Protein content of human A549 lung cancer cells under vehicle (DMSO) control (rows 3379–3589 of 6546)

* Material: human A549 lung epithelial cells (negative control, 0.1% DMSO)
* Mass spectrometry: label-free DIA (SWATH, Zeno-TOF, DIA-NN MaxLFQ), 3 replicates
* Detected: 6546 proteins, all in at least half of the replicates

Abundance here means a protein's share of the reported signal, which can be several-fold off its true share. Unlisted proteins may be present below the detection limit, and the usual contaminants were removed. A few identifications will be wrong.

3379. TBC1D9B TBC1 domain family member 9B [Q66K14] — 34 ppm
3380. ALKBH5 RNA demethylase ALKBH5 [Q6P6C2] — 34 ppm
3381. GPC6 Glypican-6 [Q9Y625] — 34 ppm
3382. SLC12A7 Solute carrier family 12 member 7 [Q9Y666] — 34 ppm
3383. HHIPL2 HHIP-like protein 2 [Q6UWX4] — 34 ppm
3384. DPP7 Dipeptidyl peptidase 2 [Q9UHL4] — 34 ppm
3385. UBE4A Ubiquitin conjugation factor E4 A [Q14139] — 34 ppm
3386. COX5B Cytochrome c oxidase subunit 5B, mitochondrial [P10606] — 34 ppm
3387. TSEN34 tRNA-splicing endonuclease subunit Sen34 [Q9BSV6] — 34 ppm
3388. RAF1 RAF proto-oncogene serine/threonine-protein kinase [P04049] — 34 ppm
3389. GAL3ST1 Galactosylceramide sulfotransferase [Q99999] — 34 ppm
3390. OGFOD1 Prolyl 3-hydroxylase OGFOD1 [Q8N543] — 34 ppm
3391. SPECC1 Cytospin-B [Q5M775] — 34 ppm
3392. CCN1 CCN family member 1 [O00622] — 34 ppm
3393. RAB22A Ras-related protein Rab-22A [Q9UL26] — 34 ppm
3394. PIAS3 E3 SUMO-protein ligase PIAS3 [Q9Y6X2] — 34 ppm
3395. FAM177A1 Protein FAM177A1 [Q8N128] — 34 ppm
3396. MOV10 Helicase MOV-10 [Q9HCE1] — 34 ppm
3397. ARL2BP ADP-ribosylation factor-like protein 2-binding protein [Q9Y2Y0] — 34 ppm
3398. OSBPL3 Oxysterol-binding protein-related protein 3 [Q9H4L5] — 34 ppm
3399. TMED3 Transmembrane emp24 domain-containing protein 3 [Q9Y3Q3] — 34 ppm
3400. GOLGA1 Golgin subfamily A member 1 [Q92805] — 34 ppm
3401. UBE2G2 Ubiquitin-conjugating enzyme E2 G2 [P60604] — 34 ppm
3402. CYP20A1 Cytochrome P450 20A1 [Q6UW02] — 34 ppm
3403. ZC3H11A Zinc finger CCCH domain-containing protein 11A [O75152] — 34 ppm
3404. PLPP1 Phospholipid phosphatase 1 [O14494] — 34 ppm
3405. ITM2B Integral membrane protein 2B [Q9Y287] — 34 ppm
3406. MRPS10 Small ribosomal subunit protein uS10m [P82664] — 33 ppm
3407. MT-ATP8 ATP synthase F(0) complex subunit 8 [P03928] — 33 ppm
3408. NCBP2 Nuclear cap-binding protein subunit 2 [P52298] — 33 ppm
3409. PYCR3 Pyrroline-5-carboxylate reductase 3 [Q53H96] — 33 ppm
3410. LARP7 La-related protein 7 [Q4G0J3] — 33 ppm
3411. METTL3 N(6)-adenosine-methyltransferase catalytic subunit METTL3 [Q86U44] — 33 ppm
3412. SRPK2 SRSF protein kinase 2 [P78362] — 33 ppm
3413. MVB12A Multivesicular body subunit 12A [Q96EY5] — 33 ppm
3414. HMGB2 High mobility group protein B2 [P26583] — 33 ppm
3415. RING1 E3 ubiquitin-protein ligase RING1 [Q06587] — 33 ppm
3416. STAT6 Signal transducer and activator of transcription 6 [P42226] — 33 ppm
3417. ALDH1A3 Retinaldehyde dehydrogenase 3 [P47895] — 33 ppm
3418. RAB11FIP1 Rab11 family-interacting protein 1 [Q6WKZ4] — 33 ppm
3419. GTF3C4 General transcription factor 3C polypeptide 4 [Q9UKN8] — 33 ppm
3420. DERL2 Derlin-2 [Q9GZP9] — 33 ppm
3421. VMP1 Vacuole membrane protein 1 [Q96GC9] — 33 ppm
3422. ISCA2 Iron-sulfur cluster assembly 2 homolog, mitochondrial [Q86U28] — 33 ppm
3423. COX11 Cytochrome c oxidase assembly protein COX11, mitochondrial [Q9Y6N1] — 33 ppm
3424. CRAT Carnitine O-acetyltransferase [P43155] — 33 ppm
3425. STBD1 Starch-binding domain-containing protein 1 [O95210] — 33 ppm
3426. GLE1 mRNA export factor GLE1 [Q53GS7] — 33 ppm
3427. SPRYD7 SPRY domain-containing protein 7 [Q5W111] — 33 ppm
3428. ARR3 Arrestin-C [P36575] — 33 ppm
3429. GTF3C2 General transcription factor 3C polypeptide 2 [Q8WUA4] — 33 ppm
3430. LSM6 U6 snRNA-associated Sm-like protein LSm6 [P62312] — 33 ppm
3431. IFIT5 Interferon-induced protein with tetratricopeptide repeats 5 [Q13325] — 33 ppm
3432. MCAT Malonyl-CoA-acyl carrier protein transacylase, mitochondrial [Q8IVS2] — 33 ppm
3433. NOL9 Polynucleotide 5'-hydroxyl-kinase NOL9 [Q5SY16] — 33 ppm
3434. PDCD2L Programmed cell death protein 2-like [Q9BRP1] — 33 ppm
3435. MFSD1 Lysosomal dipeptide transporter MFSD1 [Q9H3U5] — 33 ppm
3436. WDFY1 WD repeat and FYVE domain-containing protein 1 [Q8IWB7] — 33 ppm
3437. ASAP1 Arf-GAP with SH3 domain, ANK repeat and PH domain-containing protein 1 [Q9ULH1] — 33 ppm
3438. POLG DNA polymerase subunit gamma-1 [P54098] — 33 ppm
3439. ACSS2 Acetyl-coenzyme A synthetase, cytoplasmic [Q9NR19] — 33 ppm
3440. SMN1 Survival motor neuron protein [Q16637] — 33 ppm
3441. MTMR14 Phosphatidylinositol-3,5-bisphosphate 3-phosphatase MTMR14 [Q8NCE2] — 33 ppm
3442. MICOS13 MICOS complex subunit MIC13 [Q5XKP0] — 33 ppm
3443. PTPN23 Tyrosine-protein phosphatase non-receptor type 23 [Q9H3S7] — 33 ppm
3444. PARP2 Poly [ADP-ribose] polymerase 2 [Q9UGN5] — 33 ppm
3445. JTB Protein JTB [O76095] — 33 ppm
3446. RALGAPB Ral GTPase-activating protein subunit beta [Q86X10] — 33 ppm
3447. STX17 Syntaxin-17 [P56962] — 33 ppm
3448. RAP1GAP Rap1 GTPase-activating protein 1 [P47736] — 33 ppm
3449. XIAP E3 ubiquitin-protein ligase XIAP [P98170] — 33 ppm
3450. FHIP2A FHF complex subunit HOOK interacting protein 2A [Q5W0V3] — 33 ppm
3451. CCZ1B/CCZ1 Vacuolar fusion protein CCZ1 homolog B [P86790] — 33 ppm
3452. CNOT9 CCR4-NOT transcription complex subunit 9 [Q92600] — 33 ppm
3453. MT-ND5 NADH-ubiquinone oxidoreductase chain 5 [P03915] — 33 ppm
3454. VCPIP1 Deubiquitinating protein VCPIP1 [Q96JH7] — 33 ppm
3455. ISOC2 Isochorismatase domain-containing protein 2 [Q96AB3] — 33 ppm
3456. GFPT2 Glutamine--fructose-6-phosphate aminotransferase [isomerizing] 2 [O94808] — 33 ppm
3457. PACS1 Phosphofurin acidic cluster sorting protein 1 [Q6VY07] — 33 ppm
3458. PPP2R5E Serine/threonine-protein phosphatase 2A 56 kDa regulatory subunit epsilon isoform [Q16537] — 33 ppm
3459. ZC3HC1 Zinc finger C3HC-type protein 1 [Q86WB0] — 33 ppm
3460. TMEM177 Transmembrane protein 177 [Q53S58] — 33 ppm
3461. DMXL2 DmX-like protein 2 [Q8TDJ6] — 33 ppm
3462. GLDC Glycine dehydrogenase (decarboxylating), mitochondrial [P23378] — 33 ppm
3463. ZNG1B/ZNG1A Zinc-regulated GTPase metalloprotein activator 1B [Q8IUF1] — 33 ppm
3464. PREPL Prolyl endopeptidase-like [Q4J6C6] — 33 ppm
3465. RPRD1A Regulation of nuclear pre-mRNA domain-containing protein 1A [Q96P16] — 33 ppm
3466. ERC1 ELKS/Rab6-interacting/CAST family member 1 [Q8IUD2] — 32 ppm
3467. MFSD10 Major facilitator superfamily domain-containing protein 10 [Q14728] — 32 ppm
3468. ZGPAT Zinc finger CCCH-type with G patch domain-containing protein [Q8N5A5] — 32 ppm
3469. ITPK1 Inositol-tetrakisphosphate 1-kinase [Q13572] — 32 ppm
3470. ARHGEF10 Rho guanine nucleotide exchange factor 10 [O15013] — 32 ppm
3471. STK3 Serine/threonine-protein kinase 3 [Q13188] — 32 ppm
3472. RFC1 Replication factor C subunit 1 [P35251] — 32 ppm
3473. INTS3 Integrator complex subunit 3 [Q68E01] — 32 ppm
3474. WDR33 pre-mRNA 3' end processing protein WDR33 [Q9C0J8] — 32 ppm
3475. WDR70 WD repeat-containing protein 70 [Q9NW82] — 32 ppm
3476. ACSF2 Medium-chain acyl-CoA ligase ACSF2, mitochondrial [Q96CM8] — 32 ppm
3477. PRC1 Protein regulator of cytokinesis 1 [O43663] — 32 ppm
3478. MTG1 Mitochondrial ribosome-associated GTPase 1 [Q9BT17] — 32 ppm
3479. HINT2 Adenosine 5'-monophosphoramidase HINT2 [Q9BX68] — 32 ppm
3480. TFCP2 Alpha-globin transcription factor CP2 [Q12800] — 32 ppm
3481. VPS37A Vacuolar protein sorting-associated protein 37A [Q8NEZ2] — 32 ppm
3482. HDAC7 Histone deacetylase 7 [Q8WUI4] — 32 ppm
3483. LNPK Endoplasmic reticulum junction formation protein lunapark [Q9C0E8] — 32 ppm
3484. LYAR Cell growth-regulating nucleolar protein [Q9NX58] — 32 ppm
3485. FAM136A Protein FAM136A [Q96C01] — 32 ppm
3486. SPTLC2 Serine palmitoyltransferase 2 [O15270] — 32 ppm
3487. HRAS GTPase HRas [P01112] — 32 ppm
3488. ZRANB2 Zinc finger Ran-binding domain-containing protein 2 [O95218] — 32 ppm
3489. SMAD2 Mothers against decapentaplegic homolog 2 [Q15796] — 32 ppm
3490. NDUFB1 NADH dehydrogenase [ubiquinone] 1 beta subcomplex subunit 1 [O75438] — 32 ppm
3491. C17orf75 Protein Njmu-R1 [Q9HAS0] — 32 ppm
3492. RAPGEF1 Rap guanine nucleotide exchange factor 1 [Q13905] — 32 ppm
3493. XRCC4 DNA repair protein XRCC4 [Q13426] — 32 ppm
3494. PTPN6 Tyrosine-protein phosphatase non-receptor type 6 [P29350] — 32 ppm
3495. DPY30 Protein dpy-30 homolog [Q9C005] — 32 ppm
3496. AIDA Axin interactor, dorsalization-associated protein [Q96BJ3] — 32 ppm
3497. RBM7 RNA-binding protein 7 [Q9Y580] — 32 ppm
3498. ZC3H18 Zinc finger CCCH domain-containing protein 18 [Q86VM9] — 32 ppm
3499. PHYH Phytanoyl-CoA dioxygenase, peroxisomal [O14832] — 32 ppm
3500. DMAC1 Distal membrane-arm assembly complex protein 1 [Q96GE9] — 32 ppm
3501. EPS15L1 Epidermal growth factor receptor substrate 15-like 1 [Q9UBC2] — 32 ppm
3502. CAAP1 Caspase activity and apoptosis inhibitor 1 [Q9H8G2] — 32 ppm
3503. FNDC3A Fibronectin type-III domain-containing protein 3A [Q9Y2H6] — 32 ppm
3504. BLM RecQ-like DNA helicase BLM [P54132] — 32 ppm
3505. CASTOR2 Cytosolic arginine sensor for mTORC1 subunit 2 [A6NHX0] — 32 ppm
3506. PIP4P1 Type 1 phosphatidylinositol 4,5-bisphosphate 4-phosphatase [Q86T03] — 32 ppm
3507. SREK1 Splicing regulatory glutamine/lysine-rich protein 1 [Q8WXA9] — 32 ppm
3508. SEMA3C Semaphorin-3C [Q99985] — 32 ppm
3509. DYNLT1 Dynein light chain Tctex-type 1 [P63172] — 32 ppm
3510. DCUN1D5 DCN1-like protein 5 [Q9BTE7] — 32 ppm
3511. FOCAD Focadhesin [Q5VW36] — 32 ppm
3512. CHDH Choline dehydrogenase, mitochondrial [Q8NE62] — 32 ppm
3513. CHRAC1 Chromatin accessibility complex protein 1 [Q9NRG0] — 32 ppm
3514. GDPGP1 GDP-D-glucose phosphorylase 1 [Q6ZNW5] — 32 ppm
3515. BNIP3L BCL2/adenovirus E1B 19 kDa protein-interacting protein 3-like [O60238] — 32 ppm
3516. TXNDC15 Thioredoxin domain-containing protein 15 [Q96J42] — 32 ppm
3517. LGALSL Galectin-related protein [Q3ZCW2] — 32 ppm
3518. AMZ2 Archaemetzincin-2 [Q86W34] — 32 ppm
3519. RAB27A Ras-related protein Rab-27A [P51159] — 32 ppm
3520. ARHGEF40 Rho guanine nucleotide exchange factor 40 [Q8TER5] — 32 ppm
3521. POLA1 DNA polymerase alpha catalytic subunit [P09884] — 32 ppm
3522. GOSR2 Golgi SNAP receptor complex member 2 [O14653] — 32 ppm
3523. NMRAL1 NmrA-like family domain-containing protein 1 [Q9HBL8] — 31 ppm
3524. NR0B1 Nuclear receptor subfamily 0 group B member 1 [P51843] — 31 ppm
3525. CTCF Transcriptional repressor CTCF [P49711] — 31 ppm
3526. RBM5 RNA-binding protein 5 [P52756] — 31 ppm
3527. SNAPIN SNARE-associated protein Snapin [O95295] — 31 ppm
3528. GRAMD1A Protein Aster-A [Q96CP6] — 31 ppm
3529. RBM12B RNA-binding protein 12B [Q8IXT5] — 31 ppm
3530. SLC7A6 Y+L amino acid transporter 2 [Q92536] — 31 ppm
3531. DCAF7 DDB1- and CUL4-associated factor 7 [P61962] — 31 ppm
3532. INTS11 Integrator complex subunit 11 [Q5TA45] — 31 ppm
3533. ZNF609 Zinc finger protein 609 [O15014] — 31 ppm
3534. RNF40 E3 ubiquitin-protein ligase BRE1B [O75150] — 31 ppm
3535. BST1 ADP-ribosyl cyclase/cyclic ADP-ribose hydrolase 2 [Q10588] — 31 ppm
3536. NFKB1 Nuclear factor NF-kappa-B p105 subunit [P19838] — 31 ppm
3537. DHPS Deoxyhypusine synthase [P49366] — 31 ppm
3538. ERAL1 GTPase Era, mitochondrial [O75616] — 31 ppm
3539. PRCC Proline-rich protein PRCC [Q92733] — 31 ppm
3540. MIX23 Protein MIX23 [Q4VC31] — 31 ppm
3541. CAMK2G Calcium/calmodulin-dependent protein kinase type II subunit gamma [Q13555] — 31 ppm
3542. EHHADH Peroxisomal bifunctional enzyme [Q08426] — 31 ppm
3543. IRS2 Insulin receptor substrate 2 [Q9Y4H2] — 31 ppm
3544. PMS1 PMS1 protein homolog 1 [P54277] — 31 ppm
3545. RNASEH2B Ribonuclease H2 subunit B [Q5TBB1] — 31 ppm
3546. PPHLN1 Periphilin-1 [Q8NEY8] — 31 ppm
3547. CHMP7 Charged multivesicular body protein 7 [Q8WUX9] — 31 ppm
3548. COL18A1 Collagen alpha-1(XVIII) chain [P39060] — 31 ppm
3549. PRKD2 Serine/threonine-protein kinase D2 [Q9BZL6] — 31 ppm
3550. RBM33 RNA-binding protein 33 [Q96EV2] — 31 ppm
3551. PLEKHA7 Pleckstrin homology domain-containing family A member 7 [Q6IQ23] — 31 ppm
3552. PPOX Protoporphyrinogen oxidase [P50336] — 31 ppm
3553. CSNK1G1 Casein kinase I isoform gamma-1 [Q9HCP0] — 31 ppm
3554. SP1 Transcription factor Sp1 [P08047] — 31 ppm
3555. OSBPL8 Oxysterol-binding protein-related protein 8 [Q9BZF1] — 31 ppm
3556. VPS51 Vacuolar protein sorting-associated protein 51 homolog [Q9UID3] — 31 ppm
3557. NUP188 Nucleoporin NUP188 [Q5SRE5] — 31 ppm
3558. STXBP1 Syntaxin-binding protein 1 [P61764] — 31 ppm
3559. PPIP5K2 Inositol hexakisphosphate and diphosphoinositol-pentakisphosphate kinase 2 [O43314] — 31 ppm
3560. CIAO2B Cytosolic iron-sulfur assembly component 2B [Q9Y3D0] — 31 ppm
3561. ABRAXAS2 BRISC complex subunit Abraxas 2 [Q15018] — 31 ppm
3562. CC2D1A Coiled-coil and C2 domain-containing protein 1A [Q6P1N0] — 31 ppm
3563. NMES1 Normal mucosa of esophagus-specific gene 1 protein [Q9C002] — 31 ppm
3564. CLN6 Ceroid-lipofuscinosis neuronal protein 6 [Q9NWW5] — 31 ppm
3565. FBXO7 F-box only protein 7 [Q9Y3I1] — 31 ppm
3566. BUD23 18S rRNA (guanine-N(7))-methyltransferase [O43709] — 31 ppm
3567. MTERF4 Transcription termination factor 4, mitochondrial [Q7Z6M4] — 31 ppm
3568. ABCB10 ATP-binding cassette sub-family B member 10, mitochondrial [Q9NRK6] — 31 ppm
3569. FIP1L1 Pre-mRNA 3'-end-processing factor FIP1 [Q6UN15] — 31 ppm
3570. MTRR Methionine synthase reductase [Q9UBK8] — 31 ppm
3571. FBLN1 Fibulin-1 [P23142] — 31 ppm
3572. HSD17B7 3-keto-steroid reductase/17-beta-hydroxysteroid dehydrogenase 7 [P56937] — 31 ppm
3573. MAP4K5 Mitogen-activated protein kinase kinase kinase kinase 5 [Q9Y4K4] — 31 ppm
3574. MSRA Mitochondrial peptide methionine sulfoxide reductase [Q9UJ68] — 31 ppm
3575. DIMT1 Dimethyladenosine transferase [Q9UNQ2] — 31 ppm
3576. ZDHHC13 Palmitoyltransferase ZDHHC13 [Q8IUH4] — 31 ppm
3577. TRMT11 tRNA (guanine(10)-N(2))-methyltransferase TRMT11 [Q7Z4G4] — 31 ppm
3578. VWA8 von Willebrand factor A domain-containing protein 8 [A3KMH1] — 31 ppm
3579. HPF1 Histone PARylation factor 1 [Q9NWY4] — 31 ppm
3580. DDI2 Protein DDI1 homolog 2 [Q5TDH0] — 31 ppm
3581. ITGA5 Integrin alpha-5 [P08648] — 31 ppm
3582. SHOC2 Leucine-rich repeat protein SHOC-2 [Q9UQ13] — 31 ppm
3583. GPN1 GPN-loop GTPase 1 [Q9HCN4] — 31 ppm
3584. TBC1D17 TBC1 domain family member 17 [Q9HA65] — 31 ppm
3585. MYO1D Unconventional myosin-Id [O94832] — 31 ppm
3586. PACSIN3 Protein kinase C and casein kinase substrate in neurons protein 3 [Q9UKS6] — 31 ppm
3587. DPH2 2-(3-amino-3-carboxypropyl)histidine synthase subunit 2 [Q9BQC3] — 31 ppm
3588. CXADR Coxsackievirus and adenovirus receptor [P78310] — 31 ppm
3589. NVL Nuclear valosin-containing protein-like [O15381] — 31 ppm